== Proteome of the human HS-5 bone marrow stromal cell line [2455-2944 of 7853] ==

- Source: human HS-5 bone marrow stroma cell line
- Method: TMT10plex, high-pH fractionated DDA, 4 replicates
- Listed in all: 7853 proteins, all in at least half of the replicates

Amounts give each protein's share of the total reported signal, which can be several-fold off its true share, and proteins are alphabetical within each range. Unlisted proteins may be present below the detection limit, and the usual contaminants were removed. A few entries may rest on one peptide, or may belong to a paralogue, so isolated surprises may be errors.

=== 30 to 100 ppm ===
- AAMP
- AARSD1
- AATF
- ABHD12
- ACAT2
- ACOT13
- ACOT2
- ACP2
- ACTN2
- ADAM10
- ADAMTS1
- AFAP1
- AGFG1
- AGO2
- AGPAT5
- AIP
- AKAP11
- AKAP13
- AKAP8L
- AKR7A2
- ALAS1
- ALDH6A1
- ANAPC5
- ANKZF1
- ANO6
- AP2S1
- APOOL
- APPL1
- ARF5
- ARHGAP10
- ARHGAP17
- ARHGAP22
- ARHGAP29
- ARHGEF40
- ARID2
- ARMC6
- ARMCX1
- ARSB
- ASH2L
- ATG2B
- ATG3
- ATG4C
- ATOX1
- ATP5IF1
- ATP5MG
- ATP5PO
- ATP6V0A1
- AXL
- B4GALT1
- BAG3
- BCAT2
- BLTP3B
- BLVRA
- BRIX1
- BYSL
- C11orf58
- C11orf98
- C16ORF58
- C2CD5
- C9orf78
- CALCOCO2
- CASP3
- CAVIN3
- CBFB
- CCDC9
- CCND1
- CDC123
- CDC40
- CDH11
- CDH2
- CDK12
- CDK4
- CDKAL1
- CEP131
- CEP55
- CEP97
- CFDP1
- CHAF1B
- CHMP1A
- CHMP2B
- CHMP7
- CISD2
- CLNS1A
- CNOT10
- CNOT4
- COA7
- COG5
- COMMD1
- CORO7
- COX5A
- COX5B
- COX6B1
- CPOX
- CPSF3
- CSNK2A2
- CTBP2
- CTCF
- CTNNAL1
- CTNNBL1
- CWC27
- CYC1
- CYCS
- CYP20A1
- DBI
- DCBLD2
- DCPS
- DCXR
- DDAH1
- DDR2
- DDX19A
- DDX3Y
- DDX41
- DHRS4
- DHX37
- DHX8
- DNAAF10
- DNTTIP2
- DPYD
- DRG2
- DYNLL1
- ECD
- EDEM3
- EEFSEC
- EIF2B2
- EIF2B4
- EIF2B5
- EIF3F
- EIF4E
- ELP2
- EML3
- EMP2
- ENDOD1
- EPDR1
- EPM2AIP1
- EPN1
- ERAP2
- ERH
- EVI5
- EXOSC6
- EXOSC7
- EXOSC8
- EXT2
- FAF1
- FAM111B
- FAM177A1
- FAM98B
- FARP1
- FAS
- FAT1
- FDX1
- FHIP2A
- FHL3
- FMR1
- FNTA
- FOCAD
- FOXK1
- FPGT
- FRG1
- FTO
- GCC1
- GGCT
- GGCX
- GLTP
- GNA13
- GNAI2
- GNB1
- GOLM2
- GORASP1
- GRWD1
- GSDMD
- GTF2E1
- GTF2F2
- GTF3C3
- GTPBP1
- GYG1
- H2AZ1
- HDAC1
- HEATR5A
- HEG1
- HIP1R
- HMBS
- HMGN1
- HNRNPH1
- HPRT1
- HSD17B11
- HSP90AB2P
- HSPB7
- HSPB8
- IDH3G
- IFI44L
- IFIT3
- INPP1
- INTS13
- INTS2
- ISY1
- IWS1
- JMJD1C
- KAT2A
- KDM1A
- KDSR
- KIDINS220
- KIF14
- KIF2C
- KLC2
- KPNA1
- KRT8
- L3HYPDH
- LACTB2
- LAMA4
- LAMTOR2
- LCP1
- LDLR
- LMF2
- LRRC15
- LRRC57
- LRRC8A
- LSM14A
- LUC7L
- MAGOHB
- MAP3K4
- MAPRE2
- MARK3
- MCTS1
- MED12
- MED14
- MET
- METTL13
- METTL3
- MFAP1
- MGME1
- MGST1
- MICALL1
- MIPEP
- MOSPD2
- MPHOSPH8
- MPST
- MRM3
- MRPL3
- MRPL49
- MRPS35
- MRTFB
- MRTO4
- MSRA
- MTA1
- MTCL1
- MTHFD2
- MTMR1
- MTRR
- MYH14
- NAA10
- NBN
- NCBP3
- NCDN
- NCSTN
- NDC1
- NDUFS2
- NECAP2
- NECTIN2
- NEDD1
- NEDD4
- NEK1
- NES
- NF2
- NGLY1
- NIF3L1
- NOM1
- NRBP1
- NT5DC1
- NUDT9
- NUP160
- NUP37
- NUP62
- OCIAD1
- ODR4
- OGFR
- OSBPL11
- OSBPL3
- OXR1
- PAIP1
- PAK1IP1
- PANK4
- PARD3
- PCF11
- PCLO
- PCNP
- PCNT
- PCYT2
- PDCD6
- PDE4DIP
- PDP1
- PEA15
- PEF1
- PEX11B
- PFDN2
- PGGT1B
- PHKB
- PI4KB
- PIGK
- PIK3C3
- PIN1
- PIP4K2B
- PITPNA
- PKD2
- PLEKHO2
- PNKP
- POGLUT2
- POLD3
- POLDIP2
- POLR1B
- POLR2E
- POLR3A
- PPAT
- PPIG
- PPP1CB
- PPP1R10
- PPP4R2
- PPP6C
- PPT1
- PQBP1
- PRKAG1
- PRPF38B
- PRPS2
- PRRC2B
- PSMB9
- PSMD10
- PSMD9
- PSMF1
- PTGFRN
- PTPN2
- PUM1
- PVR
- PYCR2
- RAB27A
- RAB32
- RAB6A
- RAB9A
- RABL6
- RAC1
- RAC2
- RAF1
- RANBP1
- RANBP6
- RANBP9
- RARS2
- RASA2
- RASA3
- RB1
- RBM27
- RDH14
- RER1
- RFC3
- RFC4
- RICTOR
- RIN1
- RINT1
- RIOX2
- RIPK1
- RMDN1
- RNF214
- ROBO1
- RPLP2
- RPRD2
- RPS29
- RPS6KA3
- RPS6KA4
- RTN1
- RUFY2
- SAP30BP
- SAR1A
- SASH1
- SBNO1
- SEC24A
- SEH1L
- SF3A2
- SFXN1
- SGTA
- SGTB
- SH2D4A
- SH3GLB2
- SIL1
- SIRT2
- SLAIN2
- SLC12A2
- SLC16A1
- SLC25A13
- SLC2A1
- SLC39A7
- SLFN11
- SMARCE1
- SMC5
- SMG6
- SMNDC1
- SNAP23
- SNAP29
- SNX17
- SNX4
- SNX5
- SNX7
- SPATS2
- SPEN
- SRBD1
- SRGAP2
- SRM
- SRPK1
- SRSF11
- SSFA2
- STBD1
- STK24
- STK26
- STOML2
- STRN3
- STX12
- STX4
- STX7
- SUMO1
- SURF4
- SYNE3
- SYNRG
- TAOK2
- TAOK3
- TARS2
- TAX1BP1
- TEX264
- TFE3
- TGFB1I1
- TGFBR2
- THOC3
- TIA1
- TIMMDC1
- TMEM115
- TMEM245
- TMEM30A
- TMOD2
- TOMM40
- TOMM5
- TOR1AIP2
- TP53RK
- TRA2A
- TRAPPC12
- TRIM33
- TRIM4
- TRIM56
- TRIP13
- TRIR
- TRMT1L
- TRRAP
- TSC2
- TSPO
- TTK
- TUBA4A
- TUBGCP3
- TUT7
- TXNDC17
- TXNDC9
- TXNRD2
- UBA3
- UBE2H
- UBE2R2
- UBE2V2
- UBR1
- UBR2
- UCHL3
- UCHL5
- UFD1
- UQCRB
- URB1
- URI1
- USP32
- USP48
- UTP11
- UTP18
- UTP3
- UTP4
- VAMP7
- VPS45
- WDR18
- WDR33
- WDR46
- WDR48
- WDR70
- WRNIP1
- XPO4
- XRCC1
- YBX3
- ZC3H4
- ZDHHC20
- ZFYVE16
- ZNF622
- ZNF806
- ZZEF1